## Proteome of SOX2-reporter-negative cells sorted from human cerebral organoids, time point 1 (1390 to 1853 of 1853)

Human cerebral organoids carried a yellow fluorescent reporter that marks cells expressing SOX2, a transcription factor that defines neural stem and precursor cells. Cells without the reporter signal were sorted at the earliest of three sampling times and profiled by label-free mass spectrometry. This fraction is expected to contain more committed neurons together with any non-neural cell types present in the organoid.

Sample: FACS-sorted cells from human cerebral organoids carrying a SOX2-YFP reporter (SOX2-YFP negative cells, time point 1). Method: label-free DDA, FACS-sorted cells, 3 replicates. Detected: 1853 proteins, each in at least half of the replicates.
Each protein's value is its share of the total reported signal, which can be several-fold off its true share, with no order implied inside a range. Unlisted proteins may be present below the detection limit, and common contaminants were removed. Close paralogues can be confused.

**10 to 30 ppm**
  ACAD9, Complex I assembly factor ACAD9, mitochondrial [Q9H845]
  ACOT1/ACOT2, Acyl-coenzyme A thioesterase 1 [Q86TX2]
  ACP2, Lysosomal acid phosphatase [P11117]
  ADI1, Acireductone dioxygenase [Q9BV57]
  ADPRS, ADP-ribosylhydrolase ARH3 [Q9NX46]
  ADRM1, Proteasomal ubiquitin receptor ADRM1 [Q16186]
  ADSL, Adenylosuccinate lyase [P30566]
  AGO3/AGO2/AGO1, Protein argonaute-3 [Q9H9G7]
  AGPS, Alkyldihydroxyacetonephosphate synthase, peroxisomal [O00116]
  AHCYL1/AHCYL2, S-adenosylhomocysteine hydrolase-like protein 1 [O43865]
  AIFM1, Apoptosis-inducing factor 1, mitochondrial [O95831]
  AK3, GTP:AMP phosphotransferase AK3, mitochondrial [Q9UIJ7]
  AKT1, RAC-alpha serine/threonine-protein kinase [P31749]
  ALDH4A1, Delta-1-pyrroline-5-carboxylate dehydrogenase, mitochondrial [P30038]
  ALDH6A1, Methylmalonate-semialdehyde/malonate-semialdehyde dehydrogenase [acylating], mitochondrial [Q02252]
  ANKFY1, Rabankyrin-5 [Q9P2R3]
  ANXA7, Annexin A7 [P20073]
  AP1G1, AP-1 complex subunit gamma-1 [O43747]
  AP2M1, AP-2 complex subunit mu [Q96CW1]
  ARID1A, AT-rich interactive domain-containing protein 1A [O14497]
  ARL1, ADP-ribosylation factor-like protein 1 [P40616]
  ARL6IP5, PRA1 family protein 3 [O75915]
  ARL8B, ADP-ribosylation factor-like protein 8B [Q9NVJ2]
  ASMTL, Probable bifunctional dTTP/UTP pyrophosphatase/methyltransferase protein [O95671]
  ATG4B, Cysteine protease ATG4B [Q9Y4P1]
  ATP1A1, Sodium/potassium-transporting ATPase subunit alpha-1 [P05023]
  ATP6V1D, V-type proton ATPase subunit D [Q9Y5K8]
  ATP6V1G1, V-type proton ATPase subunit G 1 [O75348]
  ATXN10, Ataxin-10 [Q9UBB4]
  ATXN2L, Ataxin-2-like protein [Q8WWM7]
  BAG6, Large proline-rich protein BAG6 [P46379]
  BOLA2, BolA-like protein 2 [Q9H3K6]
  BPNT1, 3'(2'),5'-bisphosphate nucleotidase 1 [O95861]
  BUD31, Protein BUD31 homolog [P41223]
  C12orf57, Protein C10 [Q99622]
  CASP6, Caspase-6 [P55212]
  CBS, Cystathionine beta-synthase [P35520]
  CCAR1, Cell division cycle and apoptosis regulator protein 1 [Q8IX12]
  CCDC6, Coiled-coil domain-containing protein 6 [Q16204]
  CD59, CD59 glycoprotein [P13987]
  CDC42EP4, Cdc42 effector protein 4 [Q9H3Q1]
  CDC73, Parafibromin [Q6P1J9]
  CDK1, Cyclin-dependent kinase 1 [P06493]
  CDK2, Cyclin-dependent kinase 2 [P24941]
  CELF1, CUGBP Elav-like family member 1 [Q92879]
  CETN2, Centrin-2 [P41208]
  CHERP, Calcium homeostasis endoplasmic reticulum protein [Q8IWX8]
  CHORDC1, Cysteine and histidine-rich domain-containing protein 1 [Q9UHD1]
  CHP1, Calcineurin B homologous protein 1 [Q99653]
  CHTOP, Chromatin target of PRMT1 protein [Q9Y3Y2]
  CLTA, Clathrin light chain A [P09496]
  CNP, 2',3'-cyclic-nucleotide 3'-phosphodiesterase [P09543]
  COL1A2, Collagen alpha-2(I) chain [P08123]
  COL6A2, Collagen alpha-2(VI) chain [P12110]
  COL6A3, Collagen alpha-3(VI) chain [P12111]
  COMMD3, COMM domain-containing protein 3 [Q9UBI1]
  COPS5, COP9 signalosome complex subunit 5 [Q92905]
  COPS6, COP9 signalosome complex subunit 6 [Q7L5N1]
  CPOX, Oxygen-dependent coproporphyrinogen-III oxidase, mitochondrial [P36551]
  CPS1, Carbamoyl-phosphate synthase [ammonia], mitochondrial [P31327]
  CPSF2, Cleavage and polyadenylation specificity factor subunit 2 [Q9P2I0]
  CPSF3, Cleavage and polyadenylation specificity factor subunit 3 [Q9UKF6]
  CRNKL1, Crooked neck-like protein 1 [Q9BZJ0]
  CSTF1, Cleavage stimulation factor subunit 1 [Q05048]
  CSTF3, Cleavage stimulation factor subunit 3 [Q12996]
  CTPS2, CTP synthase 2 [Q9NRF8]
  CUL1, Cullin-1 [Q13616]
  CUL5, Cullin-5 [Q93034]
  CWC27, Spliceosome-associated protein CWC27 homolog [Q6UX04]
  CYP1B1, Cytochrome P450 1B1 [Q16678]
  DACH1, Dachshund homolog 1 [Q9UI36]
  DCLK1, Serine/threonine-protein kinase DCLK1 [O15075]
  DCPS, m7GpppX diphosphatase [Q96C86]
  DCTD, Deoxycytidylate deaminase [P32321]
  DCTPP1, dCTP pyrophosphatase 1 [Q9H773]
  DDAH1, N(G),N(G)-dimethylarginine dimethylaminohydrolase 1 [O94760]
  DDX18, ATP-dependent RNA helicase DDX18 [Q9NVP1]
  DDX21, Nucleolar RNA helicase 2 [Q9NR30]
  DDX3Y, ATP-dependent RNA helicase DDX3Y [O15523]
  DFFA, DNA fragmentation factor subunit alpha [O00273]
  DHCR7, 7-dehydrocholesterol reductase [Q9UBM7]
  DIS3, Exosome complex exonuclease RRP44 [Q9Y2L1]
  DLGAP4, Disks large-associated protein 4 [Q9Y2H0]
  DMD, Dystrophin [P11532]
  DNAH12, Dynein axonemal heavy chain 12 [Q6ZR08]
  DNMT3A, DNA (cytosine-5)-methyltransferase 3A [Q9Y6K1]
  DNPH1, 5-hydroxymethyl-dUMP N-hydrolase [O43598]
  DPP3, Dipeptidyl peptidase 3 [Q9NY33]
  DR1, Protein Dr1 [Q01658]
  DTD1, D-aminoacyl-tRNA deacylase 1 [Q8TEA8]
  DUSP3, Dual specificity protein phosphatase 3 [P51452]
  DYNC1LI1, Cytoplasmic dynein 1 light intermediate chain 1 [Q9Y6G9]
  EBF2/EBF1/EBF3, Transcription factor COE2 [Q9HAK2]
  EHD1/EHD3, EH domain-containing protein 1 [Q9H4M9]
  EHMT2, Histone-lysine N-methyltransferase EHMT2 [Q96KQ7]
  EIF2AK2, Interferon-induced, double-stranded RNA-activated protein kinase [P19525]
  EIF2S2, Eukaryotic translation initiation factor 2 subunit 2 [P20042]
  EIF4B, Eukaryotic translation initiation factor 4B [P23588]
  EIF5B, Eukaryotic translation initiation factor 5B [O60841]
  EMC1, ER membrane protein complex subunit 1 [Q8N766]
  ENSA/ARPP19, Alpha-endosulfine [O43768]
  EPB41, Protein 4.1 [P11171]
  EPM2AIP1, EPM2A-interacting protein 1 [Q7L775]
  ERAP1, Endoplasmic reticulum aminopeptidase 1 [Q9NZ08]
  ERLIN1, Erlin-1 [O75477]
  ESCO1, N-acetyltransferase ESCO1 [Q5FWF5]
  EXOSC2, Exosome complex component RRP4 [Q13868]
  EXOSC4, Exosome complex component RRP41 [Q9NPD3]
  EXOSC9, Exosome complex component RRP45 [Q06265]
  FADS2, Acyl-CoA 6-desaturase [O95864]
  FIP1L1, Pre-mRNA 3'-end-processing factor FIP1 [Q6UN15]
  FKBP8, Peptidyl-prolyl cis-trans isomerase FKBP8 [Q14318]
  FLOT2, Flotillin-2 [Q14254]
  FRG1, Protein FRG1 [Q14331]
  FTH1, Ferritin heavy chain [P02794]
  FTO, Alpha-ketoglutarate-dependent dioxygenase FTO [Q9C0B1]
  GAA, Lysosomal alpha-glucosidase [P10253]
  GABARAP/GABARAPL1, Gamma-aminobutyric acid receptor-associated protein [O95166]
  GALNT2, Polypeptide N-acetylgalactosaminyltransferase 2 [Q10471]
  GAP43, Neuromodulin [P17677]
  GATAD2A, Transcriptional repressor p66-alpha [Q86YP4]
  GCDH, Glutaryl-CoA dehydrogenase, mitochondrial [Q92947]
  GCN1, Stalled ribosome sensor GCN1 [Q92616]
  GFPT1, Glutamine--fructose-6-phosphate aminotransferase [isomerizing] 1 [Q06210]
  GGCT, Gamma-glutamylcyclotransferase [O75223]
  GLDC, Glycine dehydrogenase (decarboxylating), mitochondrial [P23378]
  GPD2, Glycerol-3-phosphate dehydrogenase, mitochondrial [P43304]
  GTF2F1, General transcription factor IIF subunit 1 [P35269]
  HAT1, Histone acetyltransferase type B catalytic subunit [O14929]
  HDGFL3, Hepatoma-derived growth factor-related protein 3 [Q9Y3E1]
  HIP1, Huntingtin-interacting protein 1 [O00291]
  HMG20A, High mobility group protein 20A [Q9NP66]
  HMGCL, Hydroxymethylglutaryl-CoA lyase, mitochondrial [P35914]
  HMGN2/HMGN3, Non-histone chromosomal protein HMG-17 [P05204]
  HPRT1, Hypoxanthine-guanine phosphoribosyltransferase [P00492]
  HSDL1, Inactive hydroxysteroid dehydrogenase-like protein 1 [Q3SXM5]
  HSPA13, Heat shock 70 kDa protein 13 [P48723]
  HSPE1-MOB4, 10 kDa heat shock protein, mitochondrial [S4R3N1]
  HTATSF1, 17S U2 SnRNP complex component HTATSF1 [O43719]
  ILKAP, Integrin-linked kinase-associated serine/threonine phosphatase 2C [Q9H0C8]
  ILVBL, 2-hydroxyacyl-CoA lyase 2 [A1L0T0]
  IMPA1, Inositol monophosphatase 1 [P29218]
  IRGQ, Immunity-related GTPase family Q protein [Q8WZA9]
  IVD, Isovaleryl-CoA dehydrogenase, mitochondrial [P26440]
  JUP, Junction plakoglobin [P14923]
  KDM3B, Lysine-specific demethylase 3B [Q7LBC6]
  KIF2A, Kinesin-like protein KIF2A [O00139]
  KIF5C/KIF5A, Kinesin heavy chain isoform 5C [O60282]
  KPNA2, Importin subunit alpha-1 [P52292]
  LAMC1, Laminin subunit gamma-1 [P11047]
  LAMTOR1, Ragulator complex protein LAMTOR1 [Q6IAA8]
  LAMTOR4, Ragulator complex protein LAMTOR4 [Q0VGL1]
  LETM1, Mitochondrial proton/calcium exchanger protein [O95202]
  LGALS3BP, Galectin-3-binding protein [Q08380]
  LIG3, DNA ligase 3 [P49916]
  LNPK, Endoplasmic reticulum junction formation protein lunapark [Q9C0E8]
  LSAMP, Limbic system-associated membrane protein [Q13449]
  LSM12, Protein LSM12 [Q3MHD2]
  LSM14A, Protein LSM14 homolog A [Q8ND56]
  LSM14B, Protein LSM14 homolog B [Q9BX40]
  LSM4, U6 snRNA-associated Sm-like protein LSm4 [Q9Y4Z0]
  LUC7L, Putative RNA-binding protein Luc7-like 1 [Q9NQ29]
  M0QYT0, RRM domain-containing protein
  MAD1L1, Mitotic spindle assembly checkpoint protein MAD1 [Q9Y6D9]
  MAP1S, Microtubule-associated protein 1S [Q66K74]
  MAP2, Microtubule-associated protein 2 [P11137]
  MAPK14, Mitogen-activated protein kinase 14 [Q16539]
  MAPRE2, Microtubule-associated protein RP/EB family member 2 [Q15555]
  MAPT, Microtubule-associated protein tau [P10636]
  MECP2, Methyl-CpG-binding protein 2 [P51608]
  MESD, LRP chaperone MESD [Q14696]
  MFAP1, Microfibrillar-associated protein 1 [P55081]
  MGMT, Methylated-DNA--protein-cysteine methyltransferase [P16455]
  MINPP1, Multiple inositol polyphosphate phosphatase 1 [Q9UNW1]
  MOB1B/MOB1A, MOB kinase activator 1B [Q7L9L4]
  MPI, Mannose-6-phosphate isomerase [P34949]
  MRC2, C-type mannose receptor 2 [Q9UBG0]
  MRE11, Double-strand break repair protein MRE11 [P49959]
  MRPL21, Large ribosomal subunit protein bL21m [Q7Z2W9]
  MRPL23, Large ribosomal subunit protein uL23m [Q16540]
  MRPL39, Large ribosomal subunit protein mL39 [Q9NYK5]
  MRPL47, Large ribosomal subunit protein uL29m [Q9HD33]
  MSI1, RNA-binding protein Musashi homolog 1 [O43347]
  MSI2, RNA-binding protein Musashi homolog 2 [Q96DH6]
  MTR, Methionine synthase [Q99707]
  MTX1, Metaxin-1 [Q13505]
  MTX2, Metaxin-2 [O75431]
  MYO1B, Unconventional myosin-Ib [O43795]
  NAA15, N-alpha-acetyltransferase 15, NatA auxiliary subunit [Q9BXJ9]
  NAA50, N-alpha-acetyltransferase 50 [Q9GZZ1]
  NAGK, N-acetyl-D-glucosamine kinase [Q9UJ70]
  NAMPT, Nicotinamide phosphoribosyltransferase [P43490]
  NCBP2, Nuclear cap-binding protein subunit 2 [P52298]
  NCLN, BOS complex subunit NCLN [Q969V3]
  NCOA5, Nuclear receptor coactivator 5 [Q9HCD5]
  NDUFS6, NADH dehydrogenase [ubiquinone] iron-sulfur protein 6, mitochondrial [O75380]
  NDUFV1, NADH dehydrogenase [ubiquinone] flavoprotein 1, mitochondrial [P49821]
  NEB, Nebulin [P20929]
  NEFM, Neurofilament medium polypeptide [P07197]
  NFYC, Nuclear transcription factor Y subunit gamma [Q13952]
  NIPSNAP2, Protein NipSnap homolog 2 [O75323]
  NIT1, Deaminated glutathione amidase [Q86X76]
  NNT, NAD(P) transhydrogenase, mitochondrial [Q13423]
  NOC3L, Nucleolar complex protein 3 homolog [Q8WTT2]
  NOL9, Polynucleotide 5'-hydroxyl-kinase NOL9 [Q5SY16]
  NOLC1, Nucleolar and coiled-body phosphoprotein 1 [Q14978]
  NOVA2, RNA-binding protein Nova-2 [Q9UNW9]
  NPC1, NPC intracellular cholesterol transporter 1 [O15118]
  NPC2, NPC intracellular cholesterol transporter 2 [P61916]
  NQO2, Ribosyldihydronicotinamide dehydrogenase [quinone] [P16083]
  NSD2, Histone-lysine N-methyltransferase NSD2 [O96028]
  NSUN2, RNA cytosine C(5)-methyltransferase NSUN2 [Q08J23]
  NTPCR, Cancer-related nucleoside-triphosphatase [Q9BSD7]
  NUBP2, Cytosolic Fe-S cluster assembly factor NUBP2 [Q9Y5Y2]
  NUCB2, Nucleobindin-2 [P80303]
  NUDT16, U8 snoRNA-decapping enzyme [Q96DE0]
  NUDT2, Bis(5'-nucleosyl)-tetraphosphatase [asymmetrical] [P50583]
  NUP107, Nuclear pore complex protein Nup107 [P57740]
  NUP133, Nuclear pore complex protein Nup133 [Q8WUM0]
  NUP160, Nuclear pore complex protein Nup160 [Q12769]
  NUP188, Nucleoporin NUP188 [Q5SRE5]
  NUP205, Nuclear pore complex protein Nup205 [Q92621]
  NUP43, Nucleoporin Nup43 [Q8NFH3]
  NUP50, Nuclear pore complex protein Nup50 [Q9UKX7]
  NUP54, Nucleoporin p54 [Q7Z3B4]
  NUP58, Nucleoporin p58/p45 [Q9BVL2]
  NUP88, Nuclear pore complex protein Nup88 [Q99567]
  NUP98, Nuclear pore complex protein Nup98-Nup96 [P52948]
  NXF1, Nuclear RNA export factor 1 [Q9UBU9]
  NXN, Nucleoredoxin [Q6DKJ4]
  OCIAD1, OCIA domain-containing protein 1 [Q9NX40]
  OGA, Protein O-GlcNAcase [O60502]
  OSBP, Oxysterol-binding protein 1 [P22059]
  OSBPL8, Oxysterol-binding protein-related protein 8 [Q9BZF1]
  OXSR1, Serine/threonine-protein kinase OSR1 [O95747]
  P3H3, Prolyl 3-hydroxylase 3 [Q8IVL6]
  P3H4, Endoplasmic reticulum protein SC65 [Q92791]
  PACSIN2, Protein kinase C and casein kinase substrate in neurons protein 2 [Q9UNF0]
  PAIP1, Polyadenylate-binding protein-interacting protein 1 [Q9H074]
  PBRM1, Protein polybromo-1 [Q86U86]
  PC, Pyruvate carboxylase, mitochondrial [P11498]
  PCYOX1L, Prenylcysteine oxidase 1-like [Q8NBM8]
  PCYT1A/PCYT1B, Choline-phosphate cytidylyltransferase A [P49585]
  PELP1, Proline-, glutamic acid- and leucine-rich protein 1 [Q8IZL8]
  PEPD, Xaa-Pro dipeptidase [P12955]
  PIGK, GPI-anchor transamidase [Q92643]
  PIN1, Peptidyl-prolyl cis-trans isomerase NIMA-interacting 1 [Q13526]
  PLAA, Phospholipase A-2-activating protein [Q9Y263]
  PLOD2, Procollagen-lysine,2-oxoglutarate 5-dioxygenase 2 [O00469]
  PMPCA, Mitochondrial-processing peptidase subunit alpha [Q10713]
  POFUT2, GDP-fucose protein O-fucosyltransferase 2 [Q9Y2G5]
  POLD2, DNA polymerase delta subunit 2 [P49005]
  POLDIP2, Polymerase delta-interacting protein 2 [Q9Y2S7]
  POLE3, DNA polymerase epsilon subunit 3 [Q9NRF9]
  POLR2C, DNA-directed RNA polymerase II subunit RPB3 [P19387]
  POLR2G, DNA-directed RNA polymerase II subunit RPB7 [P62487]
  PPAT, Amidophosphoribosyltransferase [Q06203]
  PPIL3, Peptidyl-prolyl cis-trans isomerase-like 3 [Q9H2H8]
  PPP1R10, Serine/threonine-protein phosphatase 1 regulatory subunit 10 [Q96QC0]
  PPP1R7, Protein phosphatase 1 regulatory subunit 7 [Q15435]
  PPP3CB/PPP3CA, Serine/threonine-protein phosphatase 2B catalytic subunit beta isoform [P16298]
  PRCP, Lysosomal Pro-X carboxypeptidase [P42785]
  PRKAR2A, cAMP-dependent protein kinase type II-alpha regulatory subunit [P13861]
  PRKRA, Interferon-inducible double-stranded RNA-dependent protein kinase activator A [O75569]
  PRMT5, Protein arginine N-methyltransferase 5 [O14744]
  PRPF38A, Pre-mRNA-splicing factor 38A [Q8NAV1]
  PRPF4, U4/U6 small nuclear ribonucleoprotein Prp4 [O43172]
  PRRC1, Protein PRRC1 [Q96M27]
  PRRX2, Paired mesoderm homeobox protein 2 [Q99811]
  PSMD9, 26S proteasome non-ATPase regulatory subunit 9 [O00233]
  PSPH, Phosphoserine phosphatase [P78330]
  PTPA, Serine/threonine-protein phosphatase 2A activator [Q15257]
  PTPN1, Tyrosine-protein phosphatase non-receptor type 1 [P18031]
  PTPN11, Tyrosine-protein phosphatase non-receptor type 11 [Q06124]
  PYCR2, Pyrroline-5-carboxylate reductase 2 [Q96C36]
  QDPR, Dihydropteridine reductase [P09417]
  QPRT, Nicotinate-nucleotide pyrophosphorylase [carboxylating] [Q15274]
  RAB21, Ras-related protein Rab-21 [Q9UL25]
  RAB3GAP2, Rab3 GTPase-activating protein non-catalytic subunit [Q9H2M9]
  RAD21, Double-strand-break repair protein rad21 homolog [O60216]
  RAD23A, UV excision repair protein RAD23 homolog A [P54725]
  RAVER1, Ribonucleoprotein PTB-binding 1 [Q8IY67]
  RBM10, RNA-binding protein 10 [P98175]
  RBM15B, Putative RNA-binding protein 15B [Q8NDT2]
  RBM22, Pre-mRNA-splicing factor RBM22 [Q9NW64]
  RBM42, RNA-binding protein 42 [Q9BTD8]
  RBM8A, RNA-binding protein 8A [Q9Y5S9]
  RFC2, Replication factor C subunit 2 [P35250]
  RFC3, Replication factor C subunit 3 [P40938]
  RFC4, Replication factor C subunit 4 [P35249]
  RIDA, 2-iminobutanoate/2-iminopropanoate deaminase [P52758]
  RNMT, mRNA cap guanine-N(7) methyltransferase [O43148]
  RPE/RPEL1, Ribulose-phosphate 3-epimerase [Q96AT9]
  RRP1B, Ribosomal RNA processing protein 1 homolog B [Q14684]
  RSL1D1, Ribosomal L1 domain-containing protein 1 [O76021]
  SAP30BP, SAP30-binding protein [Q9UHR5]
  SART1, U4/U6.U5 tri-snRNP-associated protein 1 [O43290]
  SCAF8, SR-related and CTD-associated factor 8 [Q9UPN6]
  SCAMP1, Secretory carrier-associated membrane protein 1 [O15126]
  SDCBP, Syntenin-1 [O00560]
  SEH1L, Nucleoporin SEH1 [Q96EE3]
  SEPTIN10, Septin-10 [Q9P0V9]
  SEPTIN8, Septin-8 [Q92599]
  SERPINB7, Serpin B7 [O75635]
  SH3GL1, Endophilin-A2 [Q99961]
  SH3GLB2, Endophilin-B2 [Q9NR46]
  SH3PXD2B, SH3 and PX domain-containing protein 2B [A1X283]
  SHPK, Sedoheptulokinase [Q9UHJ6]
  SLC35A4, SLC35A4 upstream open reading frame protein [L0R6Q1]
  SLTM, SAFB-like transcription modulator [Q9NWH9]
  SMC2, Structural maintenance of chromosomes protein 2 [O95347]
  SMS, Spermine synthase [P52788]
  SNAPIN, SNARE-associated protein Snapin [O95295]
  SNX3, Sorting nexin-3 [O60493]
  SNX5, Sorting nexin-5 [Q9Y5X3]
  SRC, Proto-oncogene tyrosine-protein kinase Src [P12931]
  SRSF12, Serine/arginine-rich splicing factor 12 [Q8WXF0]
  SSU72, RNA polymerase II subunit A C-terminal domain phosphatase SSU72 [Q9NP77]
  STAM/STAM2, Signal transducing adapter molecule 1 [Q92783]
  STAT3, Signal transducer and activator of transcription 3 [P40763]
  STAU1, Double-stranded RNA-binding protein Staufen homolog 1 [O95793]
  STK26, Serine/threonine-protein kinase 26 [Q9P289]
  STUB1, E3 ubiquitin-protein ligase CHIP [Q9UNE7]
  STX7, Syntaxin-7 [O15400]
  SULT1E1, Sulfotransferase 1E1 [P49888]
  SUPT4H1, Transcription elongation factor SPT4 [P63272]
  SUPT5H, Transcription elongation factor SPT5 [O00267]
  SUPT6H, Transcription elongation factor SPT6 [Q7KZ85]
  SURF4, Surfeit locus protein 4 [O15260]
  TAGLN3, Transgelin-3 [Q9UI15]
  TBC1D13, TBC1 domain family member 13 [Q9NVG8]
  TBCE, Tubulin-specific chaperone E [Q15813]
  TCOF1, Treacle protein [Q13428]
  TERF2IP, Telomeric repeat-binding factor 2-interacting protein 1 [Q9NYB0]
  TES, Testin [Q9UGI8]
  TEX10, Testis-expressed protein 10 [Q9NXF1]
  TFAM, Transcription factor A, mitochondrial [Q00059]
  TIPRL, TIP41-like protein [O75663]
  TLE1/TLE2/TLE4, Transducin-like enhancer protein 1 [Q04724]
  TM9SF3, Transmembrane 9 superfamily member 3 [Q9HD45]
  TMA16, Translation machinery-associated protein 16 [Q96EY4]
  TOLLIP, Toll-interacting protein [Q9H0E2]
  TOMM34, Mitochondrial import receptor subunit TOM34 [Q15785]
  TOMM40, Mitochondrial import receptor subunit TOM40 homolog [O96008]
  TOP2A, DNA topoisomerase 2-alpha [P11388]
  TPM2, Tropomyosin beta chain [P07951]
  TPPP3, Tubulin polymerization-promoting protein family member 3 [Q9BW30]
  TRAPPC3, Trafficking protein particle complex subunit 3 [O43617]
  TRIM33, E3 ubiquitin-protein ligase TRIM33 [Q9UPN9]
  TRNT1, CCA tRNA nucleotidyltransferase 1, mitochondrial [Q96Q11]
  TSNAX, Translin-associated protein X [Q99598]
  TST, Thiosulfate sulfurtransferase [Q16762]
  TTC9C, Tetratricopeptide repeat protein 9C [Q8N5M4]
  TTLL12, Tubulin--tyrosine ligase-like protein 12 [Q14166]
  TUBG2/TUBG1, Tubulin gamma-2 chain [Q9NRH3]
  TXNDC12, Thioredoxin domain-containing protein 12 [O95881]
  UBA6, Ubiquitin-like modifier-activating enzyme 6 [A0AVT1]
  UBE2M, NEDD8-conjugating enzyme Ubc12 [P61081]
  UBE2V1, Ubiquitin-conjugating enzyme E2 variant 1 [Q13404]
  UBQLN2, Ubiquilin-2 [Q9UHD9]
  UCHL3, Ubiquitin carboxyl-terminal hydrolase isozyme L3 [P15374]
  VIRMA, Protein virilizer homolog [Q69YN4]
  VPS26B, Vacuolar protein sorting-associated protein 26B [Q4G0F5]
  VPS29, Vacuolar protein sorting-associated protein 29 [Q9UBQ0]
  VPS4A, Vacuolar protein sorting-associated protein 4A [Q9UN37]
  WBP11, WW domain-binding protein 11 [Q9Y2W2]
  WDR5, WD repeat-containing protein 5 [P61964]
  XPNPEP1, Xaa-Pro aminopeptidase 1 [Q9NQW7]
  XPOT, Exportin-T [O43592]
  XRCC1, DNA repair protein XRCC1 [P18887]
  YTHDF1/YTHDF3, YTH domain-containing family protein 1 [Q9BYJ9]
  YTHDF2, YTH domain-containing family protein 2 [Q9Y5A9]
  ZCCHC3, Zinc finger CCHC domain-containing protein 3 [Q9NUD5]
  ZNF423, Zinc finger protein 423 [Q2M1K9]
  ZYX, Zyxin [Q15942]

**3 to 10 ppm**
  AAAS, Aladin [Q9NRG9]
  AIP, AH receptor-interacting protein [O00170]
  AKAP8, A-kinase anchor protein 8 [O43823]
  AP3B1, AP-3 complex subunit beta-1 [O00203]
  ARL2, ADP-ribosylation factor-like protein 2 [P36404]
  ASH2L, Set1/Ash2 histone methyltransferase complex subunit ASH2 [Q9UBL3]
  BRCC3, Lys-63-specific deubiquitinase BRCC36 [P46736]
  CA2, Carbonic anhydrase 2 [P00918]
  CARS1, Cysteine--tRNA ligase, cytoplasmic [P49589]
  CHD3, Chromodomain-helicase-DNA-binding protein 3 [Q12873]
  CLINT1, Clathrin interactor 1 [Q14677]
  CLIP2, CAP-Gly domain-containing linker protein 2 [Q9UDT6]
  CMBL, Carboxymethylenebutenolidase homolog [Q96DG6]
  CSTF2/CSTF2T, Cleavage stimulation factor subunit 2 [P33240]
  CTNNBL1, Beta-catenin-like protein 1 [Q8WYA6]
  DNAJC10, DnaJ homolog subfamily C member 10 [Q8IXB1]
  DNMT1, DNA (cytosine-5)-methyltransferase 1 [P26358]
  DRAP1, Dr1-associated corepressor [Q14919]
  EMG1, Ribosomal RNA small subunit methyltransferase NEP1 [Q92979]
  ETHE1, Persulfide dioxygenase ETHE1, mitochondrial [O95571]
  FDXR, NADPH:adrenodoxin oxidoreductase, mitochondrial [P22570]
  GABARAPL2, Gamma-aminobutyric acid receptor-associated protein-like 2 [P60520]
  GALK1, Galactokinase [P51570]
  GINS4, DNA replication complex GINS protein SLD5 [Q9BRT9]
  GLIPR2, Golgi-associated plant pathogenesis-related protein 1 [Q9H4G4]
  GMPPB, Mannose-1-phosphate guanylyltransferase catalytic subunit beta [Q9Y5P6]
  GORASP2, Golgi reassembly-stacking protein 2 [Q9H8Y8]
  GRPEL1, GrpE protein homolog 1, mitochondrial [Q9HAV7]
  GTF3C1, General transcription factor 3C polypeptide 1 [Q12789]
  HOOK3, Protein Hook homolog 3 [Q86VS8]
  HSPB6, Heat shock protein beta-6 [O14558]
  HSPBP1, Hsp70-binding protein 1 [Q9NZL4]
  HTRA2, Serine protease HTRA2, mitochondrial [O43464]
  INTS3, Integrator complex subunit 3 [Q68E01]
  IPO4, Importin-4 [Q8TEX9]
  ISOC2, Isochorismatase domain-containing protein 2 [Q96AB3]
  LZTFL1, Leucine zipper transcription factor-like protein 1 [Q9NQ48]
  MACF1, Microtubule-actin cross-linking factor 1, isoforms 1/2/3/4/5 [Q9UPN3]
  MAP4K4, Mitogen-activated protein kinase kinase kinase kinase 4 [O95819]
  MBD1, Methyl-CpG-binding domain protein 1 [Q9UIS9]
  MKI67, Proliferation marker protein Ki-67 [P46013]
  MRPL19, Large ribosomal subunit protein bL19m [P49406]
  MTDH, Protein LYRIC [Q86UE4]
  NCSTN, Nicastrin [Q92542]
  NFIB, Nuclear factor 1 B-type [O00712]
  NUDCD2, NudC domain-containing protein 2 [Q8WVJ2]
  NUP85, Nuclear pore complex protein Nup85 [Q9BW27]
  OGT, UDP-N-acetylglucosamine--peptide N-acetylglucosaminyltransferase 110 kDa subunit [O15294]
  P4HA2, Prolyl 4-hydroxylase subunit alpha-2 [O15460]
  PAF1, RNA polymerase II-associated factor 1 homolog [Q8N7H5]
  PALM, Paralemmin-1 [O75781]
  PCP4, Calmodulin regulator protein PCP4 [P48539]
  PGP, Glycerol-3-phosphate phosphatase [A6NDG6]
  PHF10, PHD finger protein 10 [Q8WUB8]
  PHIP, PH-interacting protein [Q8WWQ0]
  PITHD1, PITH domain-containing protein 1 [Q9GZP4]
  PNKP, Bifunctional polynucleotide phosphatase/kinase [Q96T60]
  POLD1, DNA polymerase delta catalytic subunit [P28340]
  POLR1C, DNA-directed RNA polymerases I and III subunit RPAC1 [O15160]
  PON2, Serum paraoxonase/arylesterase 2 [Q15165]
  PPIL4, Peptidyl-prolyl cis-trans isomerase-like 4 [Q8WUA2]
  PREPL, Prolyl endopeptidase-like [Q4J6C6]
  PRPF3, U4/U6 small nuclear ribonucleoprotein Prp3 [O43395]
  PSME3IP1, PSME3-interacting protein [Q9GZU8]
  QRICH1, Transcriptional regulator QRICH1 [Q2TAL8]
  RBM26, RNA-binding protein 26 [Q5T8P6]
  RBM4B, RNA-binding protein 4B [Q9BQ04]
  RBX1, E3 ubiquitin-protein ligase RBX1 [P62877]
  RPRD1A, Regulation of nuclear pre-mRNA domain-containing protein 1A [Q96P16]
  RUFY3, Protein RUFY3 [Q7L099]
  SEC24C, Protein transport protein Sec24C [P53992]
  SEPTIN3, Neuronal-specific septin-3 [Q9UH03]
  SLC25A4, ADP/ATP translocase 1 [P12235]
  STAG2, Cohesin subunit SA-2 [Q8N3U4]
  SYMPK, Symplekin [Q92797]
  THOC2, THO complex subunit 2 [Q8NI27]
  TIGAR, Fructose-2,6-bisphosphatase TIGAR [Q9NQ88]
  TNPO3, Transportin-3 [Q9Y5L0]
  TRIM2, Tripartite motif-containing protein 2 [Q9C040]
  UBE2O, (E3-independent) E2 ubiquitin-conjugating enzyme [Q9C0C9]
  USO1, General vesicular transport factor p115 [O60763]
  USP10, Ubiquitin carboxyl-terminal hydrolase 10 [Q14694]
  WLS, Protein wntless homolog [Q5T9L3]
  ZFHX4/ZFHX3, Zinc finger homeobox protein 4 [Q86UP3]
  ZRANB2, Zinc finger Ran-binding domain-containing protein 2 [O95218]

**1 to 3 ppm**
  AFDN, Afadin [P55196]
  POU3F2/POU3F3/POU3F1, POU domain, class 3, transcription factor 2 [P20265]
  PRPH, Peripherin [P41219]
  RAB3GAP1, Rab3 GTPase-activating protein catalytic subunit [Q15042]